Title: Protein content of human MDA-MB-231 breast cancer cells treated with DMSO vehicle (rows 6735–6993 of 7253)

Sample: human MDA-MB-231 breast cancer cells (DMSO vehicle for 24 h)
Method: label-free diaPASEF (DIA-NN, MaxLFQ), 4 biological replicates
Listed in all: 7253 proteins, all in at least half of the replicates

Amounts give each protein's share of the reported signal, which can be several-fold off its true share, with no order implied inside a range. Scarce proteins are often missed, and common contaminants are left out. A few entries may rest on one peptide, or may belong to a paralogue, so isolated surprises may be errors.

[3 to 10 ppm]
gene	description
ACAD10	Acyl-CoA dehydrogenase family member 10
ADNP2	Activity-dependent neuroprotector homeobox protein 2
ALAS1	5-aminolevulinate synthase, non-specific, mitochondrial
ALKBH2	DNA oxidative demethylase ALKBH2
ALKBH4	Alpha-ketoglutarate-dependent dioxygenase alkB homolog 4
ALKBH6	Probable RNA/DNA demethylase ALKBH6
ALKBH7	Alpha-ketoglutarate-dependent dioxygenase alkB homolog 7, mitochondrial
AMACR	Alpha-methylacyl-CoA racemase
AMIGO2	Amphoterin-induced protein 2
ANKRD40	Ankyrin repeat domain-containing protein 40
AP5B1	AP-5 complex subunit beta-1
ARHGAP23	Rho GTPase-activating protein 23
ARL14EP	ARL14 effector protein
ARNT	Aryl hydrocarbon receptor nuclear translocator
ASB1	Ankyrin repeat and SOCS box protein 1
ASB9	Ankyrin repeat and SOCS box protein 9
ASH1L	Histone-lysine N-methyltransferase ASH1L
ATF2	Cyclic AMP-dependent transcription factor ATF-2
ATG14	Beclin 1-associated autophagy-related key regulator
ATG4A	Cysteine protease ATG4A
ATXN1L	Ataxin-1-like
AVEN	Cell death regulator Aven
B3GNT2	N-acetyllactosaminide beta-1,3-N-acetylglucosaminyltransferase 2
B4GALT4	Beta-1,4-galactosyltransferase 4
BBS1	BBSome complex member BBS1
BBS7	BBSome complex member BBS7
BLOC1S3	Biogenesis of lysosome-related organelles complex 1 subunit 3
BRI3	Membrane protein BRI3
BTG3	Protein BTG3
BTRC	F-box/WD repeat-containing protein 1A
C2CD2	C2 domain-containing protein 2
C3	Complement C3
C6orf120	UPF0669 protein C6orf120
CABIN1	Calcineurin-binding protein cabin-1
CAMKMT	Calmodulin-lysine N-methyltransferase
CASP2	Caspase-2
CASTOR1	Cytosolic arginine sensor for mTORC1 subunit 1
CASTOR2	Cytosolic arginine sensor for mTORC1 subunit 2
CASZ1	Zinc finger protein castor homolog 1
CCDC117	Coiled-coil domain-containing protein 117
CCDC92	Coiled-coil domain-containing protein 92
CCHCR1	Coiled-coil alpha-helical rod protein 1
CD302	CD302 antigen
CDAN1	Codanin-1
CDC25B	M-phase inducer phosphatase 2
CDK11A	Cyclin-dependent kinase 11A
CDK14/CDK16	Cyclin-dependent kinase 14
CENPO	Centromere protein O
CEP170B	Centrosomal protein of 170 kDa protein B
CIAO3	Cytosolic iron-sulfur assembly component 3
CIC	Protein capicua homolog
CLCN6	H(+)/Cl(-) exchange transporter 6
CLIP4	CAP-Gly domain-containing linker protein 4
CLMN	Calmin
CLN5	Bis(monoacylglycero)phosphate synthase CLN5
COL5A2	Collagen alpha-2(V) chain
COL6A1	Collagen alpha-1(VI) chain
COQ8B	Atypical kinase COQ8B, mitochondrial
CROT	Peroxisomal carnitine O-octanoyltransferase
CWF19L2	CWF19-like protein 2
CYB5R2	NADH-cytochrome b5 reductase 2
D2HGDH	D-2-hydroxyglutarate dehydrogenase, mitochondrial
DCAF5	DDB1- and CUL4-associated factor 5
DENND6A	Protein DENND6A
DEPDC1	DEP domain-containing protein 1A
DLG3	Disks large homolog 3
DMXL2	DmX-like protein 2
DNAJC30	DnaJ homolog subfamily C member 30, mitochondrial
DPH3	Diphthamide biosynthesis protein 3
DRAM2	DNA damage-regulated autophagy modulator protein 2
E2F7	Transcription factor E2F7
EBAG9	Receptor-binding cancer antigen expressed on SiSo cells
EDRF1	Erythroid differentiation-related factor 1
EFCAB14	EF-hand calcium-binding domain-containing protein 14
EIF4EBP1	Eukaryotic translation initiation factor 4E-binding protein 1
ERN1	Serine/threonine-protein kinase/endoribonuclease IRE1
F8A1	40-kDa huntingtin-associated protein
FAM184A	Protein FAM184A
FAM221A	Protein FAM221A
FAM8A1	Protein FAM8A1
FANCA	Fanconi anemia group A protein
FANCL	E3 ubiquitin-protein ligase FANCL
FASTKD1	FAST kinase domain-containing protein 1, mitochondrial
FAT4	Protocadherin Fat 4
FBRS	Probable fibrosin-1
FBXW2	F-box/WD repeat-containing protein 2
FOXM1	Forkhead box protein M1
GCAT	2-amino-3-ketobutyrate coenzyme A ligase, mitochondrial
GID8	Glucose-induced degradation protein 8 homolog
GLIPR2	Golgi-associated plant pathogenesis-related protein 1
GMIP	GEM-interacting protein
GPBP1	Vasculin
GPRASP2	G-protein coupled receptor-associated sorting protein 2
GPX1	Glutathione peroxidase 1
GTF3C6	General transcription factor 3C polypeptide 6
GULP1	PTB domain-containing engulfment adapter protein 1
GZF1	GDNF-inducible zinc finger protein 1
HBEGF	Proheparin-binding EGF-like growth factor
HDAC4	Histone deacetylase 4
HEMK2	Methyltransferase HEMK2
HERC3	Probable E3 ubiquitin-protein ligase HERC3
HIF1A	Hypoxia-inducible factor 1-alpha
INO80B	INO80 complex subunit B
IQCB1	IQ calmodulin-binding motif-containing protein 1
IRF9	Interferon regulatory factor 9
ITFG1	T-cell immunomodulatory protein
JADE2	E3 ubiquitin-protein ligase Jade-2
JMY	Junction-mediating and -regulatory protein
KANSL2	KAT8 regulatory NSL complex subunit 2
KCNQ5	Potassium voltage-gated channel subfamily KQT member 5
KCTD20	BTB/POZ domain-containing protein KCTD20
KDM4B	Lysine-specific demethylase 4B
KLHDC3	Kelch domain-containing protein 3
KLHDC4	Kelch domain-containing protein 4
KLHL22	Kelch-like protein 22
KMT2D	Histone-lysine N-methyltransferase 2D
KRIT1	Krev interaction trapped protein 1
L3HYPDH	Trans-3-hydroxy-L-proline dehydratase
LAYN	Layilin
LEPROT	Leptin receptor gene-related protein
LIN37	Protein lin-37 homolog
LPIN3	Phosphatidate phosphatase LPIN3
MAP2K6	Dual specificity mitogen-activated protein kinase kinase 6
MAZ/VEZF1/PATZ1	Myc-associated zinc finger protein
MEA1	Male-enhanced antigen 1
MICALL2	MICAL-like protein 2
MIER3/MIER2	Mesoderm induction early response protein 3
MIS18A	Protein Mis18-alpha
MMAA	Methylmalonic aciduria type A protein, mitochondrial
MOCS1	Molybdenum cofactor biosynthesis protein 1
MRTFB	Myocardin-related transcription factor B
MTBP	Mdm2-binding protein
MTF2	Metal-response element-binding transcription factor 2
MTFMT	Methionyl-tRNA formyltransferase, mitochondrial
MTHFR	Methylenetetrahydrofolate reductase (NADPH)
MYCBP	c-Myc-binding protein
NAB2	NGFI-A-binding protein 2
NBEAL1	Neurobeachin-like protein 1
NDFIP2	NEDD4 family-interacting protein 2
NDOR1	NADPH-dependent diflavin oxidoreductase 1
NDUFB8	NADH dehydrogenase [ubiquinone] 1 beta subcomplex subunit 8, mitochondrial
NEURL4	Neuralized-like protein 4
NFKBIE	NF-kappa-B inhibitor epsilon
NGFR	Tumor necrosis factor receptor superfamily member 16
NR2C1	Nuclear receptor subfamily 2 group C member 1
NRDE2	Nuclear exosome regulator NRDE2
NUBPL	Iron-sulfur cluster transfer protein NUBPL
OBI1	ORC ubiquitin ligase 1
OGFRL1	Opioid growth factor receptor-like protein 1
OPLAH	5-oxoprolinase
ORMDL1	ORM1-like protein 1
OSBPL6	Oxysterol-binding protein-related protein 6
PAM	Peptidyl-glycine alpha-amidating monooxygenase
PAXIP1	PAX-interacting protein 1
PCDHGA12/PCDHGC5/PCDHGB1/…	Protocadherin gamma-A12
PCGF6	Polycomb group RING finger protein 6
PCSK9	Proprotein convertase subtilisin/kexin type 9
PDK3	[Pyruvate dehydrogenase (acetyl-transferring)] kinase isozyme 3, mitochondrial
PECR	Peroxisomal trans-2-enoyl-CoA reductase
PERP	p53 apoptosis effector related to PMP-22
PHAF1	Phagosome assembly factor 1
PHF20	PHD finger protein 20
PIAS3	E3 SUMO-protein ligase PIAS3
PIAS4	E3 SUMO-protein ligase PIAS4
PIK3CB	Phosphatidylinositol 4,5-bisphosphate 3-kinase catalytic subunit beta isoform
PJA2	E3 ubiquitin-protein ligase Praja-2
PKMYT1	Membrane-associated tyrosine- and threonine-specific cdc2-inhibitory kinase
PLA2G4A	Cytosolic phospholipase A2
PLEK2	Pleckstrin-2
PLEKHA1	Pleckstrin homology domain-containing family A member 1
PLEKHG3	Pleckstrin homology domain-containing family G member 3
PNPLA4	Patatin-like phospholipase domain-containing protein 4
PPTC7	Protein phosphatase PTC7 homolog
PTGFRN	Prostaglandin F2 receptor negative regulator
PUS7L	Pseudouridylate synthase PUS7L
PUSL1	tRNA pseudouridine synthase-like 1
PYCARD	Apoptosis-associated speck-like protein containing a CARD
RABL2A/RABL2B	Rab-like protein 2A
RAD54L2	Helicase ARIP4
RAVER2	Ribonucleoprotein PTB-binding 2
RBM23	Probable RNA-binding protein 23
REL	Proto-oncogene c-Rel
RGP1	RAB6A-GEF complex partner protein 2
RIC1	Guanine nucleotide exchange factor subunit RIC1
RNASEH1	Ribonuclease H1
RNF8	E3 ubiquitin-protein ligase RNF8
RPL26L1	Ribosomal protein uL24-like
RTL8A	Retrotransposon Gag-like protein 8A
RWDD2B	RWD domain-containing protein 2B
S100A8	Protein S100-A8
S100A9	Protein S100-A9
SASH1	SAM and SH3 domain-containing protein 1
SASS6	Spindle assembly abnormal protein 6 homolog
SDHD	Succinate dehydrogenase [ubiquinone] cytochrome b small subunit, mitochondrial
SEPSECS	O-phosphoseryl-tRNA(Sec) selenium transferase
SERAC1	Protein SERAC1
SGCB	Beta-sarcoglycan
SH2B3	SH2B adapter protein 3
SH3BP2	SH3 domain-binding protein 2
SH3PXD2A	SH3 and PX domain-containing protein 2A
SHISA2	Protein shisa-2 homolog
SHROOM1	Protein Shroom1
SIAE	Sialate O-acetylesterase
SIDT2	SID1 transmembrane family member 2
SIMC1	SUMO-interacting motif-containing protein 1
SIVA1	Apoptosis regulatory protein Siva
SLC20A2	Sodium-dependent phosphate transporter 2
SLC23A2	Solute carrier family 23 member 2
SLC25A21	Mitochondrial 2-oxodicarboxylate carrier
SLC25A40	Mitochondrial glutathione transporter SLC25A40
SLC36A1	Proton-coupled amino acid transporter 1
SLC39A11	Zinc transporter ZIP11
SLC41A3	Solute carrier family 41 member 3
SMIM11	Small integral membrane protein 11
SMYD4	Protein-lysine N-methyltransferase SMYD4
SNX13	Sorting nexin-13
SOCS2	Suppressor of cytokine signaling 2
SP140	Nuclear body protein SP140
SPINDOC	Spindlin interactor and repressor of chromatin-binding protein
SRD5A3	Polyprenal reductase
ST6GALNAC4	Alpha-N-acetyl-neuraminyl-2,3-beta-galactosyl-1,3-N-acetyl-galactosaminide alpha-2,6-sialyltransferase
STARD7	StAR-related lipid transfer protein 7, mitochondrial
STX2	Syntaxin-2
STXBP4	Syntaxin-binding protein 4
SUOX	Sulfite oxidase, mitochondrial
SUPT7L	STAGA complex 65 subunit gamma
TADA3	Transcriptional adapter 3
TAF1B	TATA box-binding protein-associated factor RNA polymerase I subunit B
TANK	TRAF family member-associated NF-kappa-B activator
TAOK2	Serine/threonine-protein kinase TAO2
TBC1D10A	TBC1 domain family member 10A
TCEANC2	Transcription elongation factor A N-terminal and central domain-containing protein 2
THAP4	Peroxynitrite isomerase THAP4
TMCC1	Transmembrane and coiled-coil domains protein 1
TMEM231	Transmembrane protein 231
TMEM259	Membralin
TPST1	Protein-tyrosine sulfotransferase 1
TRIM14	Tripartite motif-containing protein 14
TRIM36	E3 ubiquitin-protein ligase TRIM36
UNC13B	Protein unc-13 homolog B
USP20	Ubiquitin carboxyl-terminal hydrolase 20
USP33	Ubiquitin carboxyl-terminal hydrolase 33
USP40	Ubiquitin carboxyl-terminal hydrolase 40
USP46	Ubiquitin carboxyl-terminal hydrolase 46
WDR19	WD repeat-containing protein 19
WDR25	WD repeat-containing protein 25
XPA	DNA repair protein complementing XP-A cells
ZBTB2	Zinc finger and BTB domain-containing protein 2
ZBTB33	Transcriptional regulator Kaiso
ZBTB38	Zinc finger and BTB domain-containing protein 38
ZCRB1	Zinc finger CCHC-type and RNA-binding motif-containing protein 1
ZDHHC9	Palmitoyltransferase ZDHHC9
ZHX2	Zinc fingers and homeoboxes protein 2
ZHX3	Zinc fingers and homeoboxes protein 3
ZKSCAN8	Zinc finger protein with KRAB and SCAN domains 8
ZMIZ1	Zinc finger MIZ domain-containing protein 1
ZNF121	Zinc finger protein 121
ZNF462	Zinc finger protein 462
ZNF806	Zinc finger protein 806